PC 26:0_16:1

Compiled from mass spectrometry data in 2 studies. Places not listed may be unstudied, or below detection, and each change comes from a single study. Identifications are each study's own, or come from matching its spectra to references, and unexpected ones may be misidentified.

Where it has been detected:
  A549 cells (Homo sapiens)  1 study
  A549 cells (Homo sapiens with Rickettsia parkeri)  1 study
  HCT116 spheroids (Homo sapiens)  1 study
  HT-29 spheroids (Homo sapiens)  1 study